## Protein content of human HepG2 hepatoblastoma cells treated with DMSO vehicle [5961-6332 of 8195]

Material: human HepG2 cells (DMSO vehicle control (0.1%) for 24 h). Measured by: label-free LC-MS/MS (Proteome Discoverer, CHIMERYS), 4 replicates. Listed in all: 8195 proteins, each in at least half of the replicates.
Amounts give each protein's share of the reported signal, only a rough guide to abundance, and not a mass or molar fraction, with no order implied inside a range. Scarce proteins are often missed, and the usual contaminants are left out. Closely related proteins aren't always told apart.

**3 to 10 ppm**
symbol	protein_name
AAMDC	Mth938 domain-containing protein
ABL1	Tyrosine-protein kinase ABL1
ABRAXAS1	BRCA1-A complex subunit Abraxas 1
ADAM15	Disintegrin and metalloproteinase domain-containing protein 15
ADGRE5	Adhesion G protein-coupled receptor E5
ADGRL2	Adhesion G protein-coupled receptor L2
AGAP1	Arf-GAP with GTPase, ANK repeat and PH domain-containing protein 1
AGR2	Anterior gradient protein 2 homolog
AHR	Aryl hydrocarbon receptor
ALKBH2	DNA oxidative demethylase ALKBH2
AMDHD1	Probable imidazolonepropionase
AMDHD2	N-acetylglucosamine-6-phosphate deacetylase
ANKRD11	Ankyrin repeat domain-containing protein 11
ANKRD27	Ankyrin repeat domain-containing protein 27
ANTXR2	Anthrax toxin receptor 2
AOX1	Aldehyde oxidase
AP1S2	AP-1 complex subunit sigma-2
APBB1	Amyloid beta precursor protein binding family B member 1
ARHGAP11A	Rho GTPase-activating protein 11A
ARID5B	AT-rich interactive domain-containing protein 5B
ARL15	ADP-ribosylation factor-like protein 15
ARMCX1	Armadillo repeat-containing X-linked protein 1
ASAP2	Arf-GAP with SH3 domain, ANK repeat and PH domain-containing protein 2
ASF1B	Histone chaperone ASF1B
ATF7IP	Activating transcription factor 7-interacting protein 1
ATP7A	Copper-transporting ATPase 1
ATP9B	Probable phospholipid-transporting ATPase IIB
AXIN1	Axin-1
AZGP1	Zinc-alpha-2-glycoprotein
BAG3	BAG family molecular chaperone regulator 3
BCAS3	BCAS3 microtubule associated cell migration factor
BCL2L2	Bcl-2-like protein 2
BLOC1S1	Biogenesis of lysosome-related organelles complex 1 subunit 1
BLTP3B	Bridge-like lipid transfer protein family member 3B
BMPR1A	Bone morphogenetic protein receptor type-1A
C4BPB	C4b-binding protein beta chain
CA9	Carbonic anhydrase 9
CASP4	Caspase-4
CBX2	Chromobox protein homolog 2
CCNC	Cyclin-C
CD47	Leukocyte surface antigen CD47
CEMIP	Cell migration-inducing and hyaluronan-binding protein
CENPP	Centromere protein P
CGREF1	Cell growth regulator with EF hand domain protein 1
CHD9	Chromodomain-helicase-DNA-binding protein 9
CHSY1	Chondroitin sulfate synthase 1
CIAO3	Cytosolic iron-sulfur assembly component 3
CIB1	Calcium and integrin-binding protein 1
CLN3	Battenin
CMTR2	Cap-specific mRNA (nucleoside-2'-O-)-methyltransferase 2
CNKSR3	Connector enhancer of kinase suppressor of ras 3
CNOT8	CCR4-NOT transcription complex subunit 8
COMMD5	COMM domain-containing protein 5
COMMD6	COMM domain-containing protein 6
CRBN	Protein cereblon
CTU1	Cytoplasmic tRNA 2-thiolation protein 1
DCAF6	DDB1- and CUL4-associated factor 6
DENND5B	DENN domain-containing protein 5B
DFFB	DNA fragmentation factor subunit beta
DHTKD1	2-oxoadipate dehydrogenase complex component E1
DLGAP4	Disks large-associated protein 4
DMGDH	Dimethylglycine dehydrogenase, mitochondrial
DNAJC17	DnaJ homolog subfamily C member 17
DOHH	Deoxyhypusine hydroxylase
DPY19L4	Probable C-mannosyltransferase DPY19L4
DSCC1	Sister chromatid cohesion protein DCC1
DXO	Decapping and exoribonuclease protein
E2F6	Transcription factor E2F6
EAF1	ELL-associated factor 1
EBAG9	Receptor-binding cancer antigen expressed on SiSo cells
ECD	Protein ecdysoneless homolog
EDEM1	ER degradation-enhancing alpha-mannosidase-like protein 1
ELL2	RNA polymerase II elongation factor ELL2
EML3	Echinoderm microtubule-associated protein-like 3
ENTPD7	Ectonucleoside triphosphate diphosphohydrolase 7
EPG5	Ectopic P granules protein 5 homolog
ERF	ETS domain-containing transcription factor ERF
ESRRA	Steroid hormone receptor ERR1
FAAH	Fatty-acid amide hydrolase 1
FAM234B	Protein FAM234B
FAM32A	Protein FAM32A
FAM3A	Protein FAM3A
FAM3B	Protein FAM3B
FAM76B	Protein FAM76B
FAM83D	Protein FAM83D
FBXL18	F-box/LRR-repeat protein 18
FBXW8	F-box/WD repeat-containing protein 8
FEM1B	Protein fem-1 homolog B
FGFR1OP2	FGFR1 oncogene partner 2
FLYWCH2	FLYWCH family member 2
FMNL1	Formin-like protein 1
FOXA1	Hepatocyte nuclear factor 3-alpha
GBP2	Guanylate-binding protein 2
GDPD3	Lysophospholipase D GDPD3
GEMIN8	Gem-associated protein 8
GLS2	Glutaminase liver isoform, mitochondrial
GMEB2	Glucocorticoid modulatory element-binding protein 2
GRAMD4	GRAM domain-containing protein 4
GRTP1	Growth hormone-regulated TBC protein 1
GTF3C6	General transcription factor 3C polypeptide 6
GULP1	PTB domain-containing engulfment adapter protein 1
HAUS2	HAUS augmin-like complex subunit 2
HAUS8	HAUS augmin-like complex subunit 8
HIC2	Hypermethylated in cancer 2 protein
HIRIP3	HIRA-interacting protein 3
HLCS	Biotin--protein ligase
HNRNPA1L2	Heterogeneous nuclear ribonucleoprotein A1-like 2
HPS3	BLOC-2 complex member HPS3
ICMT	Protein-S-isoprenylcysteine O-methyltransferase
IFI35	Interferon-induced 35 kDa protein
IFRD2	Interferon-related developmental regulator 2
IKBKB	Inhibitor of nuclear factor kappa-B kinase subunit beta
IL1RN	Interleukin-1 receptor antagonist protein
ING1	Inhibitor of growth protein 1
ITGB1BP1	Integrin beta-1-binding protein 1
KAT14	Cysteine-rich protein 2-binding protein
KCTD3	BTB/POZ domain-containing protein KCTD3
KIF3B	Kinesin-like protein KIF3B
KIF4B	Chromosome-associated kinesin KIF4B
KIF7	Kinesin-like protein KIF7
KLHDC2	Kelch domain-containing protein 2
LAMC2	Laminin subunit gamma-2
LOX	Protein-lysine 6-oxidase
LPIN3	Phosphatidate phosphatase LPIN3
LRIG1	Leucine-rich repeats and immunoglobulin-like domains protein 1
LRP8	Low-density lipoprotein receptor-related protein 8
MAD2L1BP	MAD2L1-binding protein
MAP7D1	MAP7 domain-containing protein 1
MCM9	DNA helicase MCM9
MED13	Mediator of RNA polymerase II transcription subunit 13
MED18	Mediator of RNA polymerase II transcription subunit 18
MFSD8	Major facilitator superfamily domain-containing protein 8
MLLT6	Protein AF-17
MMAA	Methylmalonic aciduria type A protein, mitochondrial
MMP14	Matrix metalloproteinase-14
MND1	Meiotic nuclear division protein 1 homolog
MRFAP1	MORF4 family-associated protein 1
MSL2	E3 ubiquitin-protein ligase MSL2
MSL3	MSL complex subunit 3
MTARC2	Mitochondrial amidoxime reducing component 2
MTERF1	Transcription termination factor 1, mitochondrial
MTMR2	Phosphatidylinositol-3,5-bisphosphate 3-phosphatase MTMR2
MTRF1L	Peptide chain release factor 1-like, mitochondrial
MVB12B	Multivesicular body subunit 12B
MYRF	Myelin regulatory factor
NAA11	N-alpha-acetyltransferase 11
NAALAD2	N-acetylated-alpha-linked acidic dipeptidase 2
NCOA6	Nuclear receptor coactivator 6
NDUFC1	NADH dehydrogenase [ubiquinone] 1 subunit C1, mitochondrial
NECTIN1	Nectin-1
NEDD9	Enhancer of filamentation 1
NFATC3	Nuclear factor of activated T-cells, cytoplasmic 3
NMNAT3	Nicotinamide/nicotinic acid mononucleotide adenylyltransferase 3
NUDT2	Bis(5'-nucleosyl)-tetraphosphatase [asymmetrical]
NUDT6	Nucleoside diphosphate-linked moiety X motif 6
NUFIP1	FMR1-interacting protein NUFIP1
OAF	Out at first protein homolog
PARP12	Protein mono-ADP-ribosyltransferase PARP12
PARP16	Protein mono-ADP-ribosyltransferase PARP16
PCTP	Phosphatidylcholine transfer protein
PGGT1B	Geranylgeranyl transferase type-1 subunit beta
PHACTR2	Phosphatase and actin regulator 2
PHLDA1	Pleckstrin homology-like domain family A member 1
PIAS4	E3 SUMO-protein ligase PIAS4
PLXNA4	Plexin-A4
POLD4	DNA polymerase delta subunit 4
POLK	DNA polymerase kappa
POLQ	DNA polymerase theta
POLR3H	DNA-directed RNA polymerase III subunit RPC8
POMK	Protein O-mannose kinase
POP4	Ribonuclease P protein subunit p29
PPM1D	Protein phosphatase 1D
PPP1R11	E3 ubiquitin-protein ligase PPP1R11
PPP1R13B	Apoptosis-stimulating of p53 protein 1
PPP1R2	Protein phosphatase inhibitor 2
PPP2R5A	Serine/threonine-protein phosphatase 2A 56 kDa regulatory subunit alpha isoform
PRPF18	Pre-mRNA-splicing factor 18
PSD4	PH and SEC7 domain-containing protein 4
PTCD2	Pentatricopeptide repeat-containing protein 2, mitochondrial
R3HDM2	R3H domain-containing protein 2
RAD1	Cell cycle checkpoint protein RAD1
RAD17	Cell cycle checkpoint protein RAD17
RASA3	Ras GTPase-activating protein 3
RBL2	Retinoblastoma-like protein 2
RCCD1	RCC1 domain-containing protein 1
RELB	Transcription factor RelB
RERE	Arginine-glutamic acid dipeptide repeats protein
RFX5	DNA-binding protein RFX5
RFX7	DNA-binding protein RFX7
RIC1	Guanine nucleotide exchange factor subunit RIC1
RNASEH1	Ribonuclease H1
RNF7	RING-box protein 2
RPL36AL	Ribosomal protein eL42-like
RPL3L	Ribosomal protein uL3-like
RRN3	RNA polymerase I-specific transcription initiation factor RRN3
RTTN	Rotatin
RUFY3	Protein RUFY3
SARAF	Store-operated calcium entry-associated regulatory factor
SCRN2	Secernin-2
SCRN3	Secernin-3
SERAC1	Protein SERAC1
SETMAR	Histone-lysine N-methyltransferase SETMAR
SGSH	N-sulphoglucosamine sulphohydrolase
SH2B1	SH2B adapter protein 1
SH3BGRL	Adapter SH3BGRL
SH3BGRL2	SH3 domain-binding glutamic acid-rich-like protein 2
SH3PXD2A	SH3 and PX domain-containing protein 2A
SHB	SH2 domain-containing adapter protein B
SHKBP1	SH3KBP1-binding protein 1
SHPRH	E3 ubiquitin-protein ligase SHPRH
SHROOM1	Protein Shroom1
SLC1A2	Excitatory amino acid transporter 2
SLC25A16	Solute carrier family 25 member 16
SLC25A21	Mitochondrial 2-oxodicarboxylate carrier
SLC25A26	Mitochondrial S-adenosylmethionine carrier protein
SLC25A42	Mitochondrial coenzyme A transporter SLC25A42
SLC25A44	Solute carrier family 25 member 44
SLCO4C1	Solute carrier organic anion transporter family member 4C1
SLX4	Structure-specific endonuclease subunit SLX4
SNAP47	Synaptosomal-associated protein 47
SNAPC3	snRNA-activating protein complex subunit 3
SNX25	Sorting nexin-25
SOX9	Transcription factor SOX-9
SP1	Transcription factor Sp1
SP100	Nuclear autoantigen Sp-100
SP110	Sp110 nuclear body protein
SPINDOC	Spindlin interactor and repressor of chromatin-binding protein
SRR	Serine racemase
SRSF8	Serine/arginine-rich splicing factor 8
ST3GAL1	CMP-N-acetylneuraminate-beta-galactosamide-alpha-2,3-sialyltransferase 1
STK25	Serine/threonine-protein kinase 25
STK38	Serine/threonine-protein kinase 38
SUPT7L	STAGA complex 65 subunit gamma
TAF1B	TATA box-binding protein-associated factor RNA polymerase I subunit B
TBCK	TBC domain-containing protein kinase-like protein
TDRP	Testis development-related protein
TENM2	Teneurin-2
TIMM10B	Mitochondrial import inner membrane translocase subunit Tim10 B
TLE1	Transducin-like enhancer protein 1
TMC6	Transmembrane channel-like protein 6
TMEM104	Transmembrane protein 104
TMEM168	Transmembrane protein 168
TMEM68	DGAT1/2-independent enzyme synthesizing storage lipids
TMEM87B	Transmembrane protein 87B
TMEM94	Transmembrane protein 94
TNFAIP1	BTB/POZ domain-containing adapter for CUL3-mediated RhoA degradation protein 2
TNFRSF19	Tumor necrosis factor receptor superfamily member 19
TOM1L2	TOM1-like protein 2
TOR3A	Torsin-3A
TP53BP2	Apoptosis-stimulating of p53 protein 2
TRAF4	TNF receptor-associated factor 4
TRAPPC5	Trafficking protein particle complex subunit 5
TRIM11	E3 ubiquitin-protein ligase TRIM11
TRIM5	Tripartite motif-containing protein 5
TSHZ3	Teashirt homolog 3
TTC21B	Tetratricopeptide repeat protein 21B
TYRO3	Tyrosine-protein kinase receptor TYRO3
UBE2D1	Ubiquitin-conjugating enzyme E2 D1
UBE2L6	Ubiquitin/ISG15-conjugating enzyme E2 L6
UBE2R2	Ubiquitin-conjugating enzyme E2 R2
UBN2	Ubinuclein-2
UBQLN2	Ubiquilin-2
UEVLD	Ubiquitin-conjugating enzyme E2 variant 3
VPS37A	Vacuolar protein sorting-associated protein 37A
VPS41	Vacuolar protein sorting-associated protein 41 homolog
WASHC3	WASH complex subunit 3
WDFY2	WD repeat and FYVE domain-containing protein 2
WDR13	WD repeat-containing protein 13
WIPI2	WD repeat domain phosphoinositide-interacting protein 2
WNK4	Serine/threonine-protein kinase WNK4
WWOX	WW domain-containing oxidoreductase
XPR1	Solute carrier family 53 member 1
YJU2B	Probable splicing factor YJU2B
YPEL5	Protein yippee-like 5
ZBTB2	Zinc finger and BTB domain-containing protein 2
ZCCHC2	Zinc finger CCHC domain-containing protein 2
ZCCHC4	rRNA N(6)-adenosine-methyltransferase ZCCHC4
ZDHHC7	Palmitoyltransferase ZDHHC7
ZFP36L2	mRNA decay activator protein ZFP36L2
ZNF579	Zinc finger protein 579
ZNHIT2	Zinc finger HIT domain-containing protein 2

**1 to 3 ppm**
gene	name
ABHD3	Phospholipase ABHD3
ACTB	Actin, cytoplasmic 1
ADCK5	Uncharacterized aarF domain-containing protein kinase 5
AKAP7	A-kinase anchor protein 7 isoform gamma
ARHGDIB	Rho GDP-dissociation inhibitor 2
ARPIN	Arpin
ARRDC1	Arrestin domain-containing protein 1
ASB9	Ankyrin repeat and SOCS box protein 9
ATF2	Cyclic AMP-dependent transcription factor ATF-2
ATG12	Ubiquitin-like protein ATG12
BMP2K	BMP-2-inducible protein kinase
BORCS6	BLOC-1-related complex subunit 6
C12orf57	Protein C10
CAMSAP1	Calmodulin-regulated spectrin-associated protein 1
CCNL1	Cyclin-L1
CNOT4	CCR4-NOT transcription complex subunit 4
COQ10B	Coenzyme Q-binding protein COQ10 homolog B, mitochondrial
CRADD	Death domain-containing protein CRADD
CREB5	Cyclic AMP-responsive element-binding protein 5
CSRP2	Cysteine and glycine-rich protein 2
CTC1	CST complex subunit CTC1
CTTNBP2NL	CTTNBP2 N-terminal-like protein
DDA1	DET1- and DDB1-associated protein 1
DNA2	DNA replication ATP-dependent helicase/nuclease DNA2
DNM3	Dynamin-3
FANCB	Fanconi anemia group B protein
FBLIM1	Filamin-binding LIM protein 1
FZR1	Fizzy-related protein homolog
GOLM1	Golgi membrane protein 1
GON7	EKC/KEOPS complex subunit GON7
GPALPP1	GPALPP motifs-containing protein 1
GSTCD	Glutathione S-transferase C-terminal domain-containing protein
HUS1	Checkpoint protein HUS1
IFRD1	Interferon-related developmental regulator 1
IL17RB	Interleukin-17 receptor B
KCTD12	BTB/POZ domain-containing protein KCTD12
KDELR1	ER lumen protein-retaining receptor 1
LCORL	Ligand-dependent nuclear receptor corepressor-like protein
LRRC42	Leucine-rich repeat-containing protein 42
MARVELD2	MARVEL domain-containing protein 2
MBD4	Methyl-CpG-binding domain protein 4
MCL1	Induced myeloid leukemia cell differentiation protein Mcl-1
MED19	Mediator of RNA polymerase II transcription subunit 19
MIEF1	Mitochondrial dynamics protein MIEF1
MKNK1	MAP kinase-interacting serine/threonine-protein kinase 1
MMGT1	ER membrane protein complex subunit 5
MXRA7	Matrix-remodeling-associated protein 7
MYO1A	Unconventional myosin-Ia
MYPN	Myopalladin
NCOA2	Nuclear receptor coactivator 2
NEFL	Neurofilament light polypeptide
NES	Nestin
NFE2L3	Nuclear factor erythroid 2-related factor 3
NSMAF	Protein FAN
OTUD7B	OTU domain-containing protein 7B
PAXX	Protein PAXX
PCLAF	PCNA-associated factor
PCYOX1L	Prenylcysteine oxidase 1-like
PGPEP1	Pyroglutamyl-peptidase 1
PHLPP1	PH domain leucine-rich repeat-containing protein phosphatase 1
PLEKHF2	Pleckstrin homology domain-containing family F member 2
PLEKHM2	Pleckstrin homology domain-containing family M member 2
POLE3	DNA polymerase epsilon subunit 3
PYGO2	Pygopus homolog 2
RAF1	RAF proto-oncogene serine/threonine-protein kinase
RBKS	Ribokinase
RINL	Ras and Rab interactor-like protein
RP9	Retinitis pigmentosa 9 protein
RPS6KB2	Ribosomal protein S6 kinase beta-2
RUSC1	AP-4 complex accessory subunit RUSC1
S100A16	Protein S100-A16
SAMD4B	Protein Smaug homolog 2
SELENOI	Ethanolaminephosphotransferase 1
SENP2	Sentrin-specific protease 2
SIAE	Sialate O-acetylesterase
SLC35B3	Adenosine 3'-phospho 5'-phosphosulfate transporter 2
SLC7A6OS	Probable RNA polymerase II nuclear localization protein SLC7A6OS
SYF2	Pre-mRNA-splicing factor SYF2
TMCC1	Transmembrane and coiled-coil domains protein 1
TMEM132A	Transmembrane protein 132A
TMEM147	BOS complex subunit TMEM147
TMEM14C	Transmembrane protein 14C
TNFAIP8L1	Tumor necrosis factor alpha-induced protein 8-like protein 1
TRAF7	E3 ubiquitin-protein ligase TRAF7
TSEN15	tRNA-splicing endonuclease subunit Sen15
TUBGCP6	Gamma-tubulin complex component 6
UBE2S	Ubiquitin-conjugating enzyme E2 S
UBL7	Ubiquitin-like protein 7
WASHC2A	WASH complex subunit 2A
ZNF362	Zinc finger protein 362
ZWINT	Outer kinetochore KNL1 complex subunit ZWINT